I79_016952 (Nicotinamide phosphoribosyltransferase), Cricetulus griseus [G3I0R3]

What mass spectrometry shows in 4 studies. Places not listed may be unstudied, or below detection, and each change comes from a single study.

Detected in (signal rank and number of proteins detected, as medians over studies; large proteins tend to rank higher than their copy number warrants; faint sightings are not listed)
CHO-K1 cells — no. 960 of 4400 (3 studies, 680 to 1200)
CHO-K1GS cells — no. 1900 of 4700 (1 study)

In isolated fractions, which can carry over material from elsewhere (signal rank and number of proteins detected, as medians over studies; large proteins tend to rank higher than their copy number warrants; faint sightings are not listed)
CHO cells, subcellular fractions pooled — no. 1300 of 4600 (1 study)